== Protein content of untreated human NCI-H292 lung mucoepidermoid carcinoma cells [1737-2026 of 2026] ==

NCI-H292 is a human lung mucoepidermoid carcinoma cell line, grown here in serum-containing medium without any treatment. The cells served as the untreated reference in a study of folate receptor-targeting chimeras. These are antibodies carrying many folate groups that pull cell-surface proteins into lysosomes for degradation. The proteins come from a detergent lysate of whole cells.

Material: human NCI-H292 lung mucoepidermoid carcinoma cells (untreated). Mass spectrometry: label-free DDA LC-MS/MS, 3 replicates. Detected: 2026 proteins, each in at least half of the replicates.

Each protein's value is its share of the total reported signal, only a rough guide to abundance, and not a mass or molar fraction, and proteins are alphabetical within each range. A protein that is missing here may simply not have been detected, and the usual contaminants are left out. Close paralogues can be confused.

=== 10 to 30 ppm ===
• ABCB7 Iron-sulfur clusters transporter ABCB7, mitochondrial [O75027]
• ACIN1 Apoptotic chromatin condensation inducer in the nucleus [Q9UKV3]
• ACSS2 Acetyl-coenzyme A synthetase, cytoplasmic [Q9NR19]
• ANAPC1 Anaphase-promoting complex subunit 1 [Q9H1A4]
• ANKRD2 Ankyrin repeat domain-containing protein 2 [Q9GZV1]
• ASNS Asparagine synthetase [glutamine-hydrolyzing] [P08243]
• ATOX1 Copper transport protein ATOX1 [O00244]
• ATP6V1G1 V-type proton ATPase subunit G 1 [O75348]
• BCAS2 Pre-mRNA-splicing factor SPF27 [O75934]
• BCS1L Mitochondrial chaperone BCS1 [Q9Y276]
• BOLA2 BolA-like protein 2 [Q9H3K6]
• BRAT1 Integrator complex assembly factor BRAT1 [Q6PJG6]
• BROX BRO1 domain-containing protein BROX [Q5VW32]
• CASP6 Caspase-6 [P55212]
• CBX3 Chromobox protein homolog 3 [Q13185]
• CCAR1 Cell division cycle and apoptosis regulator protein 1 [Q8IX12]
• CD14 Monocyte differentiation antigen CD14 [P08571]
• CHP1 Calcineurin B homologous protein 1 [Q99653]
• CHTOP Chromatin target of PRMT1 protein [Q9Y3Y2]
• CKAP5 Cytoskeleton-associated protein 5 [Q14008]
• CLINT1 Clathrin interactor 1 [Q14677]
• COG3 Conserved oligomeric Golgi complex subunit 3 [Q96JB2]
• COG4 Conserved oligomeric Golgi complex subunit 4 [Q9H9E3]
• COMMD4 COMM domain-containing protein 4 [Q9H0A8]
• COX6C Cytochrome c oxidase subunit 6C [P09669]
• CPPED1 Serine/threonine-protein phosphatase CPPED1 [Q9BRF8]
• CRK Adapter molecule crk [P46108]
• CSK Tyrosine-protein kinase CSK [P41240]
• CTBP1 C-terminal-binding protein 1 [Q13363]
• CTSA Lysosomal protective protein [P10619]
• CTSZ Cathepsin Z [Q9UBR2]
• CUL2 Cullin-2 [Q13617]
• DCAF1 DDB1- and CUL4-associated factor 1 [Q9Y4B6]
• DENR Density-regulated protein [O43583]
• DHRS13 Dehydrogenase/reductase SDR family member 13 [Q6UX07]
• DIDO1 Death-inducer obliterator 1 [Q9BTC0]
• DNAJC3 DnaJ homolog subfamily C member 3 [Q13217]
• DNAJC5 DnaJ homolog subfamily C member 5 [Q9H3Z4]
• DNAJC7 DnaJ homolog subfamily C member 7 [Q99615]
• DTX3L E3 ubiquitin-protein ligase DTX3L [Q8TDB6]
• DYNC1I2 Cytoplasmic dynein 1 intermediate chain 2 [Q13409]
• E9PSI1 Transmembrane 9 superfamily member
• EFHD2 EF-hand domain-containing protein D2 [Q96C19]
• EHHADH Peroxisomal bifunctional enzyme [Q08426]
• EPB41L2 Band 4.1-like protein 2 [O43491]
• ERBB2 Receptor tyrosine-protein kinase erbB-2 [P04626]
• ESRP1 Epithelial splicing regulatory protein 1 [Q6NXG1]
• EWSR1 RNA-binding protein EWS [Q01844]
• EXOSC2 Exosome complex component RRP4 [Q13868]
• FAHD2B/FAHD2A Oxaloacetate tautomerase FAHD2B, mitochondrial [Q6P2I3]
• FHL2 Four and a half LIM domains protein 2 [Q14192]
• FKBP10 Peptidyl-prolyl cis-trans isomerase FKBP10 [Q96AY3]
• GABPA GA-binding protein alpha chain [Q06546]
• GBF1 Golgi-specific brefeldin A-resistance guanine nucleotide exchange factor 1 [Q92538]
• GMPR2 GMP reductase 2 [Q9P2T1]
• GNA13 Guanine nucleotide-binding protein subunit alpha-13 [Q14344]
• GNAQ Guanine nucleotide-binding protein G(q) subunit alpha [P50148]
• GRB2 Growth factor receptor-bound protein 2 [P62993]
• GRWD1 Glutamate-rich WD repeat-containing protein 1 [Q9BQ67]
• H2AX Histone H2AX [P16104]
• HACD3 Very-long-chain (3R)-3-hydroxyacyl-CoA dehydratase 3 [Q9P035]
• HARS2 Histidine--tRNA ligase, mitochondrial [P49590]
• HEATR1 HEAT repeat-containing protein 1 [Q9H583]
• HECTD1 E3 ubiquitin-protein ligase HECTD1 [Q9ULT8]
• HEXIM1 Protein HEXIM1 [O94992]
• HMBS Porphobilinogen deaminase [P08397]
• IGFBP7 Insulin-like growth factor-binding protein 7 [Q16270]
• INTS2 Integrator complex subunit 2 [Q9H0H0]
• INTS5 Integrator complex subunit 5 [Q6P9B9]
• ITPK1 Inositol-tetrakisphosphate 1-kinase [Q13572]
• ITPR3 Inositol 1,4,5-trisphosphate-gated calcium channel ITPR3 [Q14573]
• ITPRIP Inositol 1,4,5-trisphosphate receptor-interacting protein [Q8IWB1]
• KHDRBS1 KH domain-containing, RNA-binding, signal transduction-associated protein 1 [Q07666]
• KIFBP KIF-binding protein [Q96EK5]
• KLC1 Kinesin light chain 1 [Q07866]
• KTI12 Protein KTI12 homolog [Q96EK9]
• L1RE1 LINE-1 retrotransposable element ORF1 protein [Q9UN81]
• LAMA5 Laminin subunit alpha-5 [O15230]
• LAMC1 Laminin subunit gamma-1 [P11047]
• LANCL2 LanC-like protein 2 [Q9NS86]
• LARP4 La-related protein 4 [Q71RC2]
• LRPAP1 Alpha-2-macroglobulin receptor-associated protein [P30533]
• LRRC1 Leucine-rich repeat-containing protein 1 [Q9BTT6]
• LSM6 U6 snRNA-associated Sm-like protein LSm6 [P62312]
• MAN2A1 Alpha-mannosidase 2 [Q16706]
• MAOA Amine oxidase [flavin-containing] A [P21397]
• MAP2K1 Dual specificity mitogen-activated protein kinase kinase 1 [Q02750]
• MCMBP Mini-chromosome maintenance complex-binding protein [Q9BTE3]
• METAP1 Methionine aminopeptidase 1 [P53582]
• MLYCD Malonyl-CoA decarboxylase, mitochondrial [O95822]
• MOV10 Helicase MOV-10 [Q9HCE1]
• MPC1 Mitochondrial pyruvate carrier 1 [Q9Y5U8]
• MPI Mannose-6-phosphate isomerase [P34949]
• MRPL43 Large ribosomal subunit protein mL43 [Q8N983]
• MTOR Serine/threonine-protein kinase mTOR [P42345]
• NARS2 Asparaginyl-tRNA synthetase [Q96I59]
• NBAS NBAS subunit of NRZ tethering complex [A2RRP1]
• NDRG1 Protein NDRG1 [Q92597]
• NDRG2 Protein NDRG2 [Q9UN36]
• NDRG3 Protein NDRG3 [Q9UGV2]
• NDUFAF2 NADH dehydrogenase [ubiquinone] 1 alpha subcomplex assembly factor 2 [Q8N183]
• NDUFAF7 Protein arginine methyltransferase NDUFAF7, mitochondrial [Q7L592]
• NEK9 Serine/threonine-protein kinase Nek9 [Q8TD19]
• NOL6 Nucleolar protein 6 [Q9H6R4]
• NR3C1 Glucocorticoid receptor [P04150]
• NSFL1C NSFL1 cofactor p47 [Q9UNZ2]
• NT5C3A Cytosolic 5'-nucleotidase 3A [Q9H0P0]
• NT5DC2 5'-nucleotidase domain-containing protein 2 [Q9H857]
• NTPCR Cancer-related nucleoside-triphosphatase [Q9BSD7]
• NUDCD1 NudC domain-containing protein 1 [Q96RS6]
• NUDCD3 NudC domain-containing protein 3 [Q8IVD9]
• NUFIP2 FMR1-interacting protein NUFIP2 [Q7Z417]
• NUP188 Nucleoporin NUP188 [Q5SRE5]
• OAS1 2'-5'-oligoadenylate synthase 1 [P00973]
• OPLAH 5-oxoprolinase [O14841]
• OXSM 3-oxoacyl-[acyl-carrier-protein] synthase, mitochondrial [Q9NWU1]
• PALS1 Protein PALS1 [Q8N3R9]
• PCID2 PCI domain-containing protein 2 [Q5JVF3]
• PDS5B Sister chromatid cohesion protein PDS5 homolog B [Q9NTI5]
• PEX19 Peroxisomal biogenesis factor 19 [P40855]
• PIN1 Peptidyl-prolyl cis-trans isomerase NIMA-interacting 1 [Q13526]
• PIN4 Peptidyl-prolyl cis-trans isomerase NIMA-interacting 4 [Q9Y237]
• PLAA Phospholipase A-2-activating protein [Q9Y263]
• PLCB3 1-phosphatidylinositol 4,5-bisphosphate phosphodiesterase beta-3 [Q01970]
• PLD1 Phospholipase D1 [Q13393]
• PLRG1 Pleiotropic regulator 1 [O43660]
• POLR1A DNA-directed RNA polymerase I subunit RPA1 [O95602]
• POLR2H DNA-directed RNA polymerases I, II, and III subunit RPABC3 [P52434]
• PON2 Serum paraoxonase/arylesterase 2 [Q15165]
• PPID Peptidyl-prolyl cis-trans isomerase D [Q08752]
• PPP2R2A Serine/threonine-protein phosphatase 2A 55 kDa regulatory subunit B alpha isoform [P63151]
• PPP6R3 Serine/threonine-protein phosphatase 6 regulatory subunit 3 [Q5H9R7]
• PRCC Proline-rich protein PRCC [Q92733]
• PRKRA Interferon-inducible double-stranded RNA-dependent protein kinase activator A [O75569]
• PRMT3 Protein arginine N-methyltransferase 3 [O60678]
• PRPF3 U4/U6 small nuclear ribonucleoprotein Prp3 [O43395]
• PRPS1 Ribose-phosphate pyrophosphokinase 1 [P60891]
• PRPS2 Ribose-phosphate pyrophosphokinase 2 [P11908]
• PRPSAP1 Phosphoribosyl pyrophosphate synthase-associated protein 1 [Q14558]
• PSMD10 26S proteasome non-ATPase regulatory subunit 10 [O75832]
• PTP4A1 Protein tyrosine phosphatase type IVA 1 [Q93096]
• PTRH2 Peptidyl-tRNA hydrolase 2, mitochondrial [Q9Y3E5]
• PTRHD1 Putative peptidyl-tRNA hydrolase PTRHD1 [Q6GMV3]
• PYCR2 Pyrroline-5-carboxylate reductase 2 [Q96C36]
• RAB3GAP1 Rab3 GTPase-activating protein catalytic subunit [Q15042]
• RAB3GAP2 Rab3 GTPase-activating protein non-catalytic subunit [Q9H2M9]
• RAB8A Ras-related protein Rab-8A [P61006]
• RANBP1 Ran-specific GTPase-activating protein [P43487]
• RBM26 RNA-binding protein 26 [Q5T8P6]
• RDH14 Retinol dehydrogenase 14 [Q9HBH5]
• REPS1 RalBP1-associated Eps domain-containing protein 1 [Q96D71]
• ROCK2 Rho-associated protein kinase 2 [O75116]
• RPA1 Replication protein A 70 kDa DNA-binding subunit [P27694]
• RPL34 Large ribosomal subunit protein eL34 [P49207]
• RPS15 Small ribosomal subunit protein uS19 [P62841]
• RPUSD2 Pseudouridylate synthase RPUSD2 [Q8IZ73]
• RRAGA Ras-related GTP-binding protein A [Q7L523]
• RRP1B Ribosomal RNA processing protein 1 homolog B [Q14684]
• RUSF1 RUS family member 1 [Q96GQ5]
• S100A14 Protein S100-A14 [Q9HCY8]
• S100A9 Protein S100-A9 [P06702]
• SAR1B Small COPII coat GTPase SAR1B [Q9Y6B6]
• SART1 U4/U6.U5 tri-snRNP-associated protein 1 [O43290]
• SEC23B Protein transport protein Sec23B [Q15437]
• SEC23IP SEC23-interacting protein [Q9Y6Y8]
• SEC24B Protein transport protein Sec24B [O95487]
• SEH1L Nucleoporin SEH1 [Q96EE3]
• SEPTIN11 Septin-11 [Q9NVA2]
• SGPL1 Sphingosine-1-phosphate lyase 1 [O95470]
• SH3BGRL Adapter SH3BGRL [O75368]
• SKIC8 Superkiller complex protein 8 [Q9GZS3]
• SLTM SAFB-like transcription modulator [Q9NWH9]
• SMAD3/SMAD2 Mothers against decapentaplegic homolog 3 [P84022]
• SMAD4 Mothers against decapentaplegic homolog 4 [Q13485]
• SMAP Small acidic protein [O00193]
• SNAP23 Synaptosomal-associated protein 23 [O00161]
• SPTLC1 Serine palmitoyltransferase 1 [O15269]
• STAT6 Signal transducer and activator of transcription 6 [P42226]
• STAU1 Double-stranded RNA-binding protein Staufen homolog 1 [O95793]
• STK3 Serine/threonine-protein kinase 3 [Q13188]
• STXBP3 Syntaxin-binding protein 3 [O00186]
• SUGT1 Protein SGT1 homolog [Q9Y2Z0]
• SUPT6H Transcription elongation factor SPT6 [Q7KZ85]
• SWAP70 Switch-associated protein 70 [Q9UH65]
• SYAP1 Synapse-associated protein 1 [Q96A49]
• SYNE2 Nesprin-2 [Q8WXH0]
• TAF15 TATA-binding protein-associated factor 2N [Q92804]
• TBCB Tubulin-folding cofactor B [Q99426]
• TBCD Tubulin-specific chaperone D [Q9BTW9]
• TMEM43 Transmembrane protein 43 [Q9BTV4]
• TNFAIP8 Tumor necrosis factor alpha-induced protein 8 [O95379]
• TNS4 Tensin-4 [Q8IZW8]
• TP53BP1 TP53-binding protein 1 [Q12888]
• TP53RK EKC/KEOPS complex subunit TP53RK [Q96S44]
• TRMT5 tRNA (guanine(37)-N(1))-methyltransferase [Q32P41]
• TTC1 Tetratricopeptide repeat protein 1 [Q99614]
• TTC4 Tetratricopeptide repeat protein 4 [O95801]
• TUBGCP2 Gamma-tubulin complex component 2 [Q9BSJ2]
• TWF2 Twinfilin-2 [Q6IBS0]
• TXNRD2 Thioredoxin reductase 2, mitochondrial [Q9NNW7]
• UBE2O (E3-independent) E2 ubiquitin-conjugating enzyme [Q9C0C9]
• UBE3C Ubiquitin-protein ligase E3C [Q15386]
• UBQLN4 Ubiquilin-4 [Q9NRR5]
• UNC13D Protein unc-13 homolog D [Q70J99]
• USP15 Ubiquitin carboxyl-terminal hydrolase 15 [Q9Y4E8]
• UTRN Utrophin [P46939]
• VAC14 Protein VAC14 homolog [Q08AM6]
• VPS35L VPS35 endosomal protein-sorting factor-like [Q7Z3J2]
• WASHC5 WASH complex subunit 5 [Q12768]
• WDR11 WD repeat-containing protein 11 [Q9BZH6]
• WDR82 WD repeat-containing protein 82 [Q6UXN9]
• YAP1 Transcriptional coactivator YAP1 [P46937]
• ZC3H4 Zinc finger CCCH domain-containing protein 4 [Q9UPT8]

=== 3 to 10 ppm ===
• ADSL Adenylosuccinate lyase [P30566]
• AKAP12 A-kinase anchor protein 12 [Q02952]
• AMPD3 AMP deaminase 3 [Q01432]
• ARAP1 Arf-GAP with Rho-GAP domain, ANK repeat and PH domain-containing protein 1 [Q96P48]
• ARFGAP1 ADP-ribosylation factor GTPase-activating protein 1 [Q8N6T3]
• ARFGEF3 Brefeldin A-inhibited guanine nucleotide-exchange protein 3 [Q5TH69]
• C8orf82 UPF0598 protein C8orf82 [Q6P1X6]
• CDKN2AIP CDKN2A-interacting protein [Q9NXV6]
• CIAPIN1 Anamorsin [Q6FI81]
• COQ7 NADPH-dependent 3-demethoxyubiquinone 3-hydroxylase, mitochondrial [Q99807]
• CTSH Pro-cathepsin H [P09668]
• DGKA Diacylglycerol kinase alpha [P23743]
• DHX29 ATP-dependent RNA helicase DHX29 [Q7Z478]
• DKC1 H/ACA ribonucleoprotein complex subunit DKC1 [O60832]
• DNAJC8 DnaJ homolog subfamily C member 8 [O75937]
• DPH2 2-(3-amino-3-carboxypropyl)histidine synthase subunit 2 [Q9BQC3]
• DUSP12 Dual specificity protein phosphatase 12 [Q9UNI6]
• EIF1 Eukaryotic translation initiation factor 1 [P41567]
• EXOC6B Exocyst complex component 6B [Q9Y2D4]
• EXOSC7 Exosome complex component RRP42 [Q15024]
• FMR1 Fragile X messenger ribonucleoprotein 1 [Q06787]
• GAS6 Growth arrest-specific protein 6 [Q14393]
• GFM2 Ribosome-releasing factor 2, mitochondrial [Q969S9]
• GOLGA4 Golgin subfamily A member 4 [Q13439]
• GRB7 Growth factor receptor-bound protein 7 [Q14451]
• GSDMD Gasdermin-D [P57764]
• GSPT1 Eukaryotic peptide chain release factor GTP-binding subunit ERF3A [P15170]
• HERC4 Probable E3 ubiquitin-protein ligase HERC4 [Q5GLZ8]
• LPCAT2 Lysophosphatidylcholine acyltransferase 2 [Q7L5N7]
• LPP Lipoma-preferred partner [Q93052]
• METTL13 eEF1A lysine and N-terminal methyltransferase [Q8N6R0]
• NUP54 Nucleoporin p54 [Q7Z3B4]
• OBSL1 Obscurin-like protein 1 [O75147]
• OGT UDP-N-acetylglucosamine--peptide N-acetylglucosaminyltransferase 110 kDa subunit [O15294]
• ORC4 Origin recognition complex subunit 4 [O43929]
• PACSIN3 Protein kinase C and casein kinase substrate in neurons protein 3 [Q9UKS6]
• PEX16 Peroxisomal membrane protein PEX16 [Q9Y5Y5]
• PFDN4 Prefoldin subunit 4 [Q9NQP4]
• PHF3 PHD finger protein 3 [Q92576]
• PIK3R4 Phosphoinositide 3-kinase regulatory subunit 4 [Q99570]
• PIP4K2C Phosphatidylinositol 5-phosphate 4-kinase type-2 gamma [Q8TBX8]
• PLS1 Plastin-1 [Q14651]
• PPP1R12A Protein phosphatase 1 regulatory subunit 12A [O14974]
• PPP6R1 Serine/threonine-protein phosphatase 6 regulatory subunit 1 [Q9UPN7]
• PTK2 Focal adhesion kinase 1 [Q05397]
• Q9Y2S0
• RELCH RAB11-binding protein RELCH [Q9P260]
• RIF1 Telomere-associated protein RIF1 [Q5UIP0]
• RNF20 E3 ubiquitin-protein ligase BRE1A [Q5VTR2]
• SDF4 45 kDa calcium-binding protein [Q9BRK5]
• SIN3A Paired amphipathic helix protein Sin3a [Q96ST3]
• SNAPIN SNARE-associated protein Snapin [O95295]
• SNRPF Small nuclear ribonucleoprotein F [P62306]
• STAT2 Signal transducer and activator of transcription 2 [P52630]
• STX18 Syntaxin-18 [Q9P2W9]
• TBL2 Transducin beta-like protein 2 [Q9Y4P3]
• TMED5 Transmembrane emp24 domain-containing protein 5 [Q9Y3A6]
• TOMM40 Mitochondrial import receptor subunit TOM40 homolog [O96008]
• TPP2 Tripeptidyl-peptidase 2 [P29144]
• TSG101 Tumor susceptibility gene 101 protein [Q99816]
• U2SURP U2 snRNP-associated SURP motif-containing protein [O15042]
• USP24 Ubiquitin carboxyl-terminal hydrolase 24 [Q9UPU5]
• USP47 Ubiquitin carboxyl-terminal hydrolase 47 [Q96K76]
• WRNIP1 ATPase WRNIP1 [Q96S55]
• ZC3H15 Zinc finger CCCH domain-containing protein 15 [Q8WU90]

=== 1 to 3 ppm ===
• ANAPC7 Anaphase-promoting complex subunit 7 [Q9UJX3]
• BRCC3 Lys-63-specific deubiquitinase BRCC36 [P46736]
• CWF19L1 CWF19-like protein 1 [Q69YN2]
• DEK Protein DEK [P35659]
• EXOC1 Exocyst complex component 1 [Q9NV70]
• MT2A Metallothionein-2 [P02795]
• MTREX Exosome RNA helicase MTR4 [P42285]
• PTMA Prothymosin alpha [P06454]
• RNF113A E3 ubiquitin-protein ligase RNF113A [O15541]
• TK1 Thymidine kinase, cytosolic [P04183]

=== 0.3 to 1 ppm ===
• NOC2L Nucleolar complex protein 2 homolog [Q9Y3T9]

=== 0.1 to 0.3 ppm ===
• AKAP1 A-kinase anchor protein 1, mitochondrial [Q92667]